Title: INTS15 – Integrator complex subunit 15 in Homo sapiens

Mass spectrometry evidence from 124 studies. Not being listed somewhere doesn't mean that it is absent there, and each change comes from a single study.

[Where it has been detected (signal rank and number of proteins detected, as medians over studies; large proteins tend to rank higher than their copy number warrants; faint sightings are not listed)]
• SK-MEL-239 cells — rank 1600 of 4700 (1 study)
• A673 cells — rank 2400 of 5900 (2 studies, 740 to 4000)
• mesenchymal stem cells — rank 3300 of 6300 (1 study)
• JJN-3 cells — rank 3900 of 8400 (1 study)
• HEK293T cells — rank 3900 of 8300 (4 studies, 3300 to 4800)
• Huh7 cells (Homo sapiens with MERS coronavirus) — rank 3600 of 6900 (1 study)
• CD4+ T cells — rank 4000 of 7700 (2 studies, 3600 to 4300)
• CD4+ CAR-T cells — rank 3200 of 5100 (1 study)
• peripheral blood leukemia cells — rank 3500 of 5800 (1 study)
• breast — rank 4000 of 7300 (1 study)
• THP-1 cells — rank 3600 of 6000 (3 studies, 3600 to 3800)
• iPSC-derived endothelial cells — rank 3800 of 6700 (1 study)
• K562 cells — rank 4000 of 7200 (4 studies, 1800 to 5500)
• SUM159PT cells — rank 3800 of 6400 (1 study)
• cultured breast cell line — rank 4000 of 6900 (1 study)
• SK-N-BE(2)-C cells — rank 3300 of 4700 (1 study)
• melanoma cells — rank 4100 of 7400 (1 study)
• CD8+ CAR-T cells — rank 3800 of 6400 (1 study)
• SH-SY5Y cells — rank 4500 of 8700 (5 studies, 4100 to 6600)
• NCI-H929 cells — rank 4500 of 8500 (1 study)
• organotypic epidermis — rank 4000 of 6700 (1 study)
• Merkel cell carcinoma xenograft tumor (Homo sapiens with Mus musculus) — rank 5100 of 11000 (1 study)
• N/TERT-1 keratinocytes — rank 4100 of 6900 (1 study)
• TIG-3 cells — rank 4100 of 6700 (1 study)
• THP-1 macrophages — rank 3800 of 5600 (1 study)
• embryonic stem cells — rank 4800 of 9000 (3 studies, 4700 to 6100)
• iPSC-derived neurons — rank 4600 of 8200 (2 studies, 3700 to 5600)
• MCF7 and T47D cells — rank 4400 of 7400 (1 study)
• MCF-7 cells — rank 4700 of 8300 (4 studies, 4000 to 5100)
• MOLT-4 cells — rank 4100 of 6100 (1 study)
• U937 cells — rank 4400 of 6800 (2 studies, 4300 to 4400)
• iPSC-derived macrophages — rank 5000 of 9100 (1 study)
• KCNR cells — rank 5000 of 8700 (1 study)
• Mast97 cells — rank 5000 of 8700 (1 study)
• MAST109 cells — rank 5000 of 8700 (1 study)
• HepG2 cells — rank 4900 of 8400 (4 studies, 4400 to 5700)
• embryoid bodies — rank 5300 of 9500 (1 study)
• HEK293 cells — rank 4900 of 8300 (4 studies, 2500 to 6100)
• PSN1 cells — rank 5100 of 8900 (1 study)
• trophectoderm-like cells — rank 5000 of 8600 (1 study)
• U1 cells (Homo sapiens with Human immunodeficiency virus 1) — rank 4400 of 6400 (1 study)
• induced pluripotent stem cells — rank 4900 of 8000 (6 studies, 3900 to 5700)
• SW620 cells — rank 4700 of 7300 (2 studies, 4400 to 5000)
• cervical squamous cell carcinoma cells — rank 4400 of 6300 (1 study)
• T-REx-293 cells — rank 5200 of 8900 (1 study)
• MIA PaCa-2 cells — rank 5100 of 8600 (1 study)
• HT-1080 cells — rank 5200 of 8900 (1 study)
• mobilized peripheral blood CD34+ cells — rank 5100 of 8300 (1 study)
• cancer cell lines — rank 4500 of 6600 (1 study)
• MM.1S cells — rank 5100 of 8300 (1 study)
• MV4-11 cells — rank 5100 of 8400 (2 studies, 4300 to 5900)
• Jurkat cells — rank 4800 of 7500 (3 studies, 4500 to 5900)
• A2780 cells — rank 4800 of 7300 (1 study)
• A375 cells — rank 5000 of 8100 (3 studies, 4100 to 5800)
• SW480 cells — rank 5100 of 8200 (4 studies, 4300 to 5800)
• SK-N-BE(2) cells — rank 4900 of 7600 (1 study)
• leukemic stem/progenitor cells — rank 5000 of 7800 (1 study)
• HAP1 cells — rank 5100 of 8300 (2 studies, 4700 to 5500)
• KM12 cells — rank 4700 of 6700 (1 study)
• breast tumor — rank 4700 of 6700 (1 study)
• U2OS cells — rank 5400 of 9000 (2 studies, 5300 to 5600)
• gastric cancer cell lines — rank 5000 of 7500 (1 study)
• LM2 cells — rank 5000 of 7400 (1 study)
• HUVEC — rank 5500 of 8900 (2 studies, 5400 to 5600)
• lung endothelial cells — rank 5400 of 8500 (1 study)
• HCT116 cells — rank 5500 of 8700 (3 studies, 4900 to 5900)
• brain endothelial cells — rank 5500 of 8500 (1 study)
• iPSC-derived neural cells — rank 5400 of 8300 (1 study)
• 22Rv1 cells — rank 5100 of 7300 (1 study)
• 1321N1 cells — rank 6200 of 11000 (1 study)
• blood outgrowth endothelial cells — rank 5500 of 8300 (1 study)
• aortic endothelial cells — rank 5600 of 8600 (1 study)
• ovarian tumor — rank 5700 of 8900 (1 study)
• LP-1 cells — rank 5400 of 8100 (1 study)
• HT-29 cells — rank 5800 of 9100 (3 studies, 4600 to 6200)
• kidney endothelial cells — rank 5600 of 8500 (1 study)
• COR-L24 cells — rank 5600 of 8500 (1 study)
• NCI-H660 cells — rank 5900 of 9500 (1 study)
• medulloblastoma — rank 5500 of 8200 (1 study)
• medulloblastoma tumor — rank 5500 of 8300 (1 study)
• SU.86.86 cells — rank 5500 of 7900 (1 study)
• KYSE-270 cells — rank 5600 of 8300 (1 study)
• PC-3 cells — rank 5800 of 9000 (1 study)
• iPSC-derived cardiomyocytes — rank 6500 of 11000 (1 study)
• cultured cancer cells — rank 5700 of 8300 (1 study)
• LNCaP cells — rank 5900 of 8800 (1 study)
• lymphoma cell lines — rank 6000 of 9100 (1 study)
• foreskin fibroblasts — rank 6000 of 9000 (1 study)
• lung — rank 5900 of 8800 (1 study)
• liver endothelial cells — rank 5800 of 8400 (1 study)
• cardiac endothelial cells — rank 5900 of 8400 (1 study)
• MDA-MB-231 cells — rank 6200 of 9300 (3 studies, 3300 to 6500)
• LS180 cells — rank 7000 of 11000 (1 study)
• D283 Med cells — rank 6700 of 9600 (1 study)
• MDA-MB-468 cells — rank 7400 of 11000 (1 study)

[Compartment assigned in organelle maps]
• nucleus — U2OS cells, HEK293 cells

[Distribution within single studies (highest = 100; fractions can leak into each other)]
• fractions of neural stem cells: nucleus 100, whole 34, cytosol 26

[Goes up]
• alpha variant SARS-CoV-2 (7 days) vs not infected [human Calu-3 lung adenocarcinoma cells]: 1.3-fold (n=3)
• doxycycline-induced EWSR1-FLI1 knockdown vs untreated [human CHLA-10 Ewing sarcoma cells with doxycycline-inducible EWSR1-FLI1 shRNA]: 1.7-fold (n=3)
• MERS-CoV infection (24 h) vs mock [human Huh7 hepatoma cells]: 3.6-fold (n=3)
• day 4 vs day 0 of neuronal differentiation [H9 human embryonic stem cells differentiating into induced neurons by NGN2 induction]: 1.4-fold (n=2)
• day 6 vs day 0 of neuronal differentiation [H9 human embryonic stem cells differentiating into induced neurons by NGN2 induction]: 1.6-fold (n=2)
• day 8 vs day 0 of neuronal differentiation [H9 human embryonic stem cells differentiating into induced neurons by NGN2 induction]: 1.5-fold (n=2)
• day 10 vs day 0 of neuronal differentiation [H9 human embryonic stem cells differentiating into induced neurons by NGN2 induction]: 1.4-fold (n=2)
• day 12 vs day 0 of neuronal differentiation [H9 human embryonic stem cells differentiating into induced neurons by NGN2 induction]: 1.3-fold (n=2)
• differentiated vs undifferentiated, wild type [human SH-SY5Y neuroblastoma cells]: quantified only in Diff WT (n=3)
• VZV infection (48 h) vs uninfected [human SK-N-BE2 neuroblastoma cells]: 1.7-fold (n=12)
• H2O2 (20 min) vs untreated [chromatin fraction of human U2OS cells]: 1.6-fold (n=4)

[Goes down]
• 22Rv1 prostate cancer cells vs benign RWPE-1 cells, both in MEM [human 22Rv1 prostate cancer cells vs human RWPE-1 benign prostate epithelial cells]: 1.5-fold (n=3)
• triple-negative breast tumor vs matched adjacent non-tumor tissue [surgically resected breast tissue from patients with triple-negative breast cancer]: 3.3-fold (n=9)
• 5 µM FRB44 vs untreated [patient-derived GNS166 glioma stem cells cultured as adherent neural stem cell cultures]: 1.6-fold (n=4)
• gefitinib-resistant HCC827/GR vs parental HCC827 [human HCC827 lung adenocarcinoma cells]: 1.5-fold (n=3)
• CSC-enriched spheroids in serum-free 3D culture vs adherent parental cells in serum-containing medium [human HCT116 colorectal cancer cells]: quantified only in parental adherent (n=3)
• Ngn2-induced neurons (18 days) vs hiPSCs [human hiPSC-derived Ngn2-induced neurons vs human hiPSCs]: 2.2-fold (n=2)
• day 10 of neuronal differentiation vs undifferentiated iPSCs [human KOLF2.1J iPSCs differentiated into neurons in culture]: 1.9-fold (n=5)
• day 14 of neuronal differentiation vs undifferentiated iPSCs [human KOLF2.1J iPSCs differentiated into neurons in culture]: 2.3-fold (n=5)
• day 21 of neuronal differentiation vs undifferentiated iPSCs [human KOLF2.1J iPSCs differentiated into neurons in culture]: 2.3-fold (n=5)
• day 28 of neuronal differentiation vs undifferentiated iPSCs [human KOLF2.1J iPSCs differentiated into neurons in culture]: 2.8-fold (n=5)
• LNCaP prostate cancer cells vs benign RWPE-1 cells, both in MEM [human LNCaP prostate cancer cells vs human RWPE-1 benign prostate epithelial cells]: 2.2-fold (n=3)
• DNMT3L knockout vs wild type [chromatin-enriched fraction of human H9 naive pluripotent stem cells]: 2.2-fold (n=3)
• PC3 prostate cancer cells vs benign RWPE-1 cells, both in MEM [human PC3 prostate cancer cells vs human RWPE-1 benign prostate epithelial cells]: 1.9-fold (n=3)
• day 8 vs day 0 of neuronal induction, 2D culture [human ReNcell neural stem cells differentiated into neurons]: 1.5-fold (n=2)
• day 18 vs day 0 of neuronal induction, 2D culture [human ReNcell neural stem cells differentiated into neurons]: 1.8-fold (n=2)
• differentiation for 10 days vs undifferentiated, wild type [human SH-SY5Y neuroblastoma cells]: 1.5-fold (n=3)
• VZV infection (22 h) vs uninfected [human SK-N-BE2 neuroblastoma cells]: 2-fold (n=4)
• VZV infection (30 h) vs uninfected [human SK-N-BE2 neuroblastoma cells]: 1.9-fold (n=4)

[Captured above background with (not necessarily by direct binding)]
• INTS10 pull-down vs GFP control [tandem affinity purifications from human HEK Flp-In cells]: 110-fold (n=4)
• INTS13 C-terminal deletion pull-down vs GFP control, normal growth [tandem affinity purifications from human HEK Flp-In cells]: quantified only in INTS13 normal (n=4)
• INTS13 C-terminal deletion pull-down vs GFP control, glucose starvation [tandem affinity purifications from human HEK Flp-In cells]: 130-fold (n=4)
• INTS13 C-terminal deletion pull-down vs GFP control, heat stress [tandem affinity purifications from human HEK Flp-In cells]: quantified only in INTS13 heat (n=4)
• H1.2 pull-down vs empty beads [Strep-Tactin pull-downs from human HEK293T cell lysate]: quantified only in H1.2 (n=3)
• N3pSof probe (100 µM) vs DMSO [probe-labelled protein enrichments from human HEK293T cells]: quantified only in N3pSof 100 µM (n=4)
• TurboID-Δ133p53α pull-down vs TurboID alone [streptavidin pull-downs from human U2OS Flp-In T-REx cells expressing TurboID fusions, induced with tetracycline for 24 h]: 2.3-fold (n=3)

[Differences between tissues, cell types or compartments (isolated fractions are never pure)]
• nucleus vs cytosol, resting cells [Homo sapiens CD4+ T cells]: 3.3-fold higher (n=3)
• nuclear vs cytoplasmic fraction, mock-infected [Homo sapiens foreskin fibroblasts]: quantified only in Nucleus mock (n=3)
• nuclear fraction vs cytoplasmic fraction [Homo sapiens HEK293F cells]: quantified only in nucleus input (n=4)
• nucleus vs whole cell input [human neural stem cells]: 2.6-fold higher (n=4)
• nucleus vs cytosol [human neural stem cells]: 3.7-fold higher (n=4)